**H6PD, Hexose-6-phosphate dehydrogenase/glucose 1-dehydrogenase, Chlorocebus sabaeus**

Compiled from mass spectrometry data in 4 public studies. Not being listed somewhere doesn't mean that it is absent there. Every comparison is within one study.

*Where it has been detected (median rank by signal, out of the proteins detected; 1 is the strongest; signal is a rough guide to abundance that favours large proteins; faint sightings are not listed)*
Vero E6 cells (Chlorocebus sabaeus with Severe acute respiratory syndrome coronavirus 2) — rank 1600 of 4400 (3 studies, 1100 to 3400)
COS-7 cells — rank 2900 of 7900 (1 study)
Vero E6 cells — rank 3100 of 6100 (1 study)